## Proteins enriched by HA-tagged ribosome pull-down from mouse hearts after aortic constriction

RiboTag mice carry an HA-tagged ribosomal protein, so ribosomes can be isolated from heart tissue with anti-HA antibodies (TRAP). These hearts were collected four weeks after transverse aortic constriction, a surgery that raises afterload and drives cardiac hypertrophy. The HA pull-down is compared with a matched control processed without the HA pull-down, which identifies proteins recovered along with ribosomes.

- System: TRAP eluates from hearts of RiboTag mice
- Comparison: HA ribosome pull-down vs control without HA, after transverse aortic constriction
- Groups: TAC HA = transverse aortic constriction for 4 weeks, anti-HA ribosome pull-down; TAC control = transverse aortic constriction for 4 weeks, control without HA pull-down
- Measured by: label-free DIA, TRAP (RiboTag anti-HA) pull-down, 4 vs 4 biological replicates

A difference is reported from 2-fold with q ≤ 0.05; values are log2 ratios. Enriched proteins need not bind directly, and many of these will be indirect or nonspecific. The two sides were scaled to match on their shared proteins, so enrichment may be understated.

Of 1718 proteins compared, 140 were enriched.

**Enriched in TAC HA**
- Znf622 Cytoplasmic 60S subunit biogenesis factor ZNF622 [Q91VY9]	+7.6, 4/4 agree
- Rpl32 Large ribosomal subunit protein eL32 [P62911]	+7.5, 4/4 agree
- Rpl24 Large ribosomal subunit protein eL24 [Q8BP67]	+6.8, 4/4 agree
- Rps7 Small ribosomal subunit protein eS7 [P62082]	+6.7, 4/4 agree
- Rpl18a Large ribosomal subunit protein eL20 [P62717]	+6.7, 4/4 agree
- Rpl13a Large ribosomal subunit protein uL13 [P19253]	+6.6, 4/4 agree
- Rpl22 Large ribosomal subunit protein eL22 [P67984]	+6.6, 4/4 agree
- Rpl5 Large ribosomal subunit protein uL18 [P47962]	+6.5, 4/4 agree
- Rpl36 Large ribosomal subunit protein eL36 [P47964]	+6.5, 4/4 agree
- Rpl27a Large ribosomal subunit protein uL15 [P14115]	+6.5, 4/4 agree
- Rpl27 Large ribosomal subunit protein eL27 [P61358]	+6.5, 4/4 agree
- Ifrd2 Interferon-related developmental regulator 2 [Q9D8U0]	+6.5, 4/4 agree
- Eif6 Eukaryotic translation initiation factor 6 [O55135]	+6.5, 4/4 agree
- Rpl4 Large ribosomal subunit protein uL4 [Q9D8E6]	+6.5, 4/4 agree
- Rpl7a Large ribosomal subunit protein eL8 [P12970]	+6.5, 4/4 agree
- Rps19 Small ribosomal subunit protein eS19 [Q9CZX8]	+6.4, 4/4 agree
- Rpl23a Large ribosomal subunit protein uL23 [P62751]	+6.4, 4/4 agree
- Rps28 Small ribosomal subunit protein eS28 [P62858]	+6.4, 4/4 agree
- Rpl38 Large ribosomal subunit protein eL38 [Q9JJI8]	+6.4, 4/4 agree
- Rpl13 Large ribosomal subunit protein eL13 [P47963]	+6.4, 4/4 agree
- Rpl28 Large ribosomal subunit protein eL28 [P41105]	+6.4, 4/4 agree
- Rpl8 Large ribosomal subunit protein uL2 [P62918]	+6.4, 4/4 agree
- Rpl6 Large ribosomal subunit protein eL6 [P47911]	+6.4, 4/4 agree
- Rps5 Small ribosomal subunit protein uS7 [P97461]	+6.4, 4/4 agree
- Rpl14 Large ribosomal subunit protein eL14 [Q9CR57]	+6.3, 4/4 agree
- Rpl9 Large ribosomal subunit protein uL6 [P51410]	+6.3, 4/4 agree
- Rpl30 Large ribosomal subunit protein eL30 [P62889]	+6.3, 4/4 agree
- Rpl10 Large ribosomal subunit protein uL16 [Q6ZWV3]	+6.3, 4/4 agree
- Rps24 Small ribosomal subunit protein eS24 [P62849]	+6.3, 4/4 agree
- Rpl18 Large ribosomal subunit protein eL18 [P35980]	+6.3, 4/4 agree
- Rpl36a Large ribosomal subunit protein eL42 [P83882]	+6.3, 4/4 agree
- Rps21 Small ribosomal subunit protein eS21 [Q9CQR2]	+6.3, 4/4 agree
- Fau Ubiquitin-like FUBI-ribosomal protein eS30 fusion protein [P62862]	+6.2, 4/4 agree
- Mrto4 mRNA turnover protein 4 homolog [Q9D0I8]	+6.2, 4/4 agree
- Rps3a Small ribosomal subunit protein eS1 [P97351]	+6.2, 4/4 agree
- Rps10 Small ribosomal subunit protein eS10 [P63325]	+6.2, 4/4 agree
- Rps9 Small ribosomal subunit protein uS4 [Q6ZWN5]	+6.1, 4/4 agree
- Rps17 Small ribosomal subunit protein eS17 [P63276]	+6.1, 4/4 agree
- Rpl7 Large ribosomal subunit protein uL30 [P14148]	+6.1, 4/4 agree
- Rpl17 Large ribosomal subunit protein uL22 [Q9CPR4]	+6.1, 4/4 agree
- Rps16 Small ribosomal subunit protein uS9 [P14131]	+6.1, 4/4 agree
- Rps2 Small ribosomal subunit protein uS5 [P25444]	+6.1, 4/4 agree
- Rpl31 Large ribosomal subunit protein eL31 [P62900]	+6.1, 4/4 agree
- Rps13 Small ribosomal subunit protein uS15 [P62301]	+6.1, 4/4 agree
- Rack1 Small ribosomal subunit protein RACK1 [P68040]	+6.1, 4/4 agree
- Rpl15 Large ribosomal subunit protein eL15 [Q9CZM2]	+6.1, 4/4 agree
- Rps18 Small ribosomal subunit protein uS13 [P62270]	+6.0, 4/4 agree
- Rps11 Small ribosomal subunit protein uS17 [P62281]	+6.0, 4/4 agree
- Rpl12 Large ribosomal subunit protein uL11 [P35979]	+6.0, 4/4 agree
- Rps12 Small ribosomal subunit protein eS12 [P63323]	+6.0, 4/4 agree
- Rpl19 Large ribosomal subunit protein eL19 [P84099]	+6.0, 4/4 agree
- Rps6 Small ribosomal subunit protein eS6 [P62754]	+6.0, 4/4 agree
- Rps3 Small ribosomal subunit protein uS3 [P62908]	+5.9, 4/4 agree
- Rpsa Small ribosomal subunit protein uS2 [P14206]	+5.9, 4/4 agree
- Rps8 Small ribosomal subunit protein eS8 [P62242]	+5.8, 4/4 agree
- Rpl3l Large ribosomal subunit protein uL3-like [E9PWZ3]	+5.8, 4/4 agree
- Rpl3 Large ribosomal subunit protein uL3 [P27659]	+5.8, 4/4 agree
- Rps4x Small ribosomal subunit protein eS4 [P62702]	+5.8, 4/4 agree
- Rps20 Small ribosomal subunit protein uS10 [P60867]	+5.7, 4/4 agree
- Rplp0 Large ribosomal subunit protein uL10 [P14869]	+5.6, 4/4 agree
- Rpl10a Large ribosomal subunit protein uL1 [P53026]	+5.5, 4/4 agree
- Rps14 Small ribosomal subunit protein uS11 [P62264]	+5.4, 4/4 agree
- Rps15a Small ribosomal subunit protein uS8 [P62245]	+5.4, 4/4 agree
- Rps23 Small ribosomal subunit protein uS12 [P62267]	+5.3, 4/4 agree
- Rpl26 Large ribosomal subunit protein uL24 [P61255]	+4.8, 4/4 agree
- Rplp2 Large ribosomal subunit protein P2 [P99027]	+4.8, 4/4 agree
- Gtpbp4 GTP-binding protein 4 [Q99ME9]	+4.6, 4/4 agree
- Rps25 Small ribosomal subunit protein eS25 [P62852]	+4.2, 4/4 agree
- Serbp1 SERPINE1 mRNA-binding protein 1 [Q9CY58]	+3.5, 4/4 agree
- Rpl23 Large ribosomal subunit protein uL14 [P62830]	+3.3, 4/4 agree
- Mrpl21 Large ribosomal subunit protein bL21m [Q9D1N9]	+3.2, 4/4 agree
- Upf1 Regulator of nonsense transcripts 1 [Q9EPU0]	+3.1, 4/4 agree
- Larp1 La-related protein 1 [Q6ZQ58]	+2.8, 4/4 agree
- Sec61b Protein transport protein Sec61 subunit beta [Q9CQS8]	+2.5, 4/4 agree
- Ago2 Protein argonaute-2 [Q8CJG0]	+2.5, 4/4 agree
- Ndel1 Nuclear distribution protein nudE-like 1 [Q9ERR1]	+2.5, 4/4 agree
- Mrpl28 Large ribosomal subunit protein bL28m [Q9D1B9]	+2.4, 4/4 agree
- Pdap1 28 kDa heat- and acid-stable phosphoprotein [Q3UHX2]	+2.4, 4/4 agree
- Mrpl24 Large ribosomal subunit protein uL24m [Q9CQ06]	+2.4, 4/4 agree
- Nop56 Nucleolar protein 56 [Q9D6Z1]	+2.3, 4/4 agree
- Ssb Lupus La protein homolog [P32067]	+2.2, 4/4 agree
- Larp4b La-related protein 4B [Q6A0A2]	+2.1, 4/4 agree
- Pabpc1 Polyadenylate-binding protein 1 [P29341]	+2.0, 4/4 agree
- Tarbp2 RISC-loading complex subunit TARBP2 [P97473]	+2.0, 4/4 agree
- Unc45b Protein unc-45 homolog B [Q8CGY6]	+2.0, 4/4 agree
- Rrbp1 Ribosome-binding protein 1 [Q99PL5]	+2.0, 4/4 agree
- Ntn3 Netrin-3 [Q9R1A3]	+2.0, 4/4 agree
- Stau1 Double-stranded RNA-binding protein Staufen homolog 1 [Q9Z108]	+2.0, 4/4 agree
- Eef2 Elongation factor 2 [P58252]	+1.8, 4/4 agree
- Etf1 Eukaryotic peptide chain release factor subunit 1 [Q8BWY3]	+1.8, 4/4 agree
- Mrps26 Small ribosomal subunit protein mS26 [Q80ZS3]	+1.7, 4/4 agree
- Srp14 Signal recognition particle 14 kDa protein [P16254]	+1.6, 4/4 agree
- Mybbp1a Myb-binding protein 1A [Q7TPV4]	+1.6, 4/4 agree
- G3bp2 Ras GTPase-activating protein-binding protein 2 [P97379]	+1.5, 4/4 agree
- Myo1c Unconventional myosin-Ic [Q9WTI7]	+1.5, 4/4 agree
- Sec61a1 Protein transport protein Sec61 subunit alpha isoform 1 [P61620]	+1.5, 4/4 agree
- Dhx30 ATP-dependent RNA helicase DHX30 [Q99PU8]	+1.4, 4/4 agree
- Bud13 BUD13 homolog [Q8R149]	+1.4, 4/4 agree
- Hspb2 Heat shock protein beta-2 [Q99PR8]	+1.4, 4/4 agree
- Smarca2 SWI/SNF-related matrix-associated actin-dependent regulator of chromatin subfamily A member 2 [Q6DIC0]	+1.4, 4/4 agree
- Mtdh Protein LYRIC [Q80WJ7]	+1.4, 4/4 agree
- Map7d1 MAP7 domain-containing protein 1 [A2AJI0]	+1.3, 4/4 agree
- G3bp1 Ras GTPase-activating protein-binding protein 1 [P97855]	+1.2, 4/4 agree
- Mrps22 Small ribosomal subunit protein mS22 [Q9CXW2]	+1.2, 4/4 agree
- Tecrl Trans-2,3-enoyl-CoA reductase-like [Q8BFZ1]	+1.2, 4/4 agree
- Mrpl47 Large ribosomal subunit protein uL29m [Q8K2Y7]	+1.2, 4/4 agree
- Mov10 Putative helicase MOV-10 [P23249]	+1.2, 4/4 agree
- Abcf2 ATP-binding cassette sub-family F member 2 [Q99LE6]	+1.1, 4/4 agree
- Nufip2 FMR1-interacting protein NUFIP2 [Q5F2E7]	+1.1, 4/4 agree
- Ehd4 EH domain-containing protein 4 [Q9EQP2]	+1.1, 4/4 agree
- Acad11 Acyl-CoA dehydrogenase family member 11 [Q80XL6]	+1.1, 4/4 agree
- Fermt2 Fermitin family homolog 2 [Q8CIB5]	+1.1, 4/4 agree
- Atad3a ATPase family AAA domain-containing protein 3A [Q925I1]	+1.1, 4/4 agree
- Srpk3 SRSF protein kinase 3 [Q9Z0G2]	+1.1, 4/4 agree
- Caprin1 Caprin-1 [Q60865]	+1.1, 4/4 agree
- Mrps18b Small ribosomal subunit protein mS40 [Q99N84]	+1.1, 4/4 agree
- Prkaa2 5'-AMP-activated protein kinase catalytic subunit alpha-2 [Q8BRK8]	+1.0, 4/4 agree
- Coq3 Ubiquinone biosynthesis O-methyltransferase, mitochondrial [Q8BMS4]	+1.0, 4/4 agree
- Ddx5 Probable ATP-dependent RNA helicase DDX5 [Q61656]	+1.0, 4/4 agree
- Hnrnpul1 Heterogeneous nuclear ribonucleoprotein U-like protein 1 [Q8VDM6]	+1.0, 4/4 agree
- Hdlbp Vigilin [Q8VDJ3]	+1.0, 4/4 agree
- Mrps27 Small ribosomal subunit protein mS27 [Q8BK72]	+1.0, 4/4 agree

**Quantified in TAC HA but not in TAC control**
- Dusp12 Dual specificity protein phosphatase 12 [Q9D0T2]	4/4 replicates
- Rpl21 Large ribosomal subunit protein eL21 [O09167]	4/4 replicates
- Ifrd1 Interferon-related developmental regulator 1 [P19182]	4/4 replicates
- Ebna1bp2 Probable rRNA-processing protein EBP2 [Q9D903]	4/4 replicates
- Nmd3 60S ribosomal export protein NMD3 [Q99L48]	4/4 replicates
- Gnl3 Guanine nucleotide-binding protein-like 3 [Q8CI11]	4/4 replicates
- Atp5mc1 ATP synthase F(0) complex subunit C1, mitochondrial [Q9CR84]	4/4 replicates
- Ddx54 ATP-dependent RNA helicase DDX54 [Q8K4L0]	4/4 replicates
- Gnl2 Nucleolar GTP-binding protein 2 [Q99LH1]	4/4 replicates
- Lactb Serine beta-lactamase-like protein LACTB, mitochondrial [Q9EP89]	4/4 replicates
- Mios GATOR2 complex protein MIOS [Q8VE19]	4/4 replicates
- Surf6 Surfeit locus protein 6 [P70279]	4/4 replicates
- Ago3 Protein argonaute-3 [Q8CJF9]	4/4 replicates
- Dhx36 ATP-dependent DNA/RNA helicase DHX36 [Q8VHK9]	4/4 replicates
- Skic3 Superkiller complex protein 3 [F8VPK0]	4/4 replicates
- Ago1 Protein argonaute-1 [Q8CJG1]	4/4 replicates
- Larp7 La-related protein 7 [Q05CL8]	4/4 replicates
- Rfc3 Replication factor C subunit 3 [Q8R323]	4/4 replicates

Cytoplasmic ribosomal proteins of both subunits dominate the enriched set. Large-subunit biogenesis factors such as ZNF622, EIF6, NMD3, GNL2, GNL3, SURF6 and EBNA1BP2 are also enriched, consistent with the capture of 60S precursors. Sarcomere-chaperone proteins such as UNC45B and HSPB2 are enriched only modestly; these, and mitochondrial proteins such as ATAD3A, ATP5MC1 and LACTB, may reflect background binding in muscle tissue.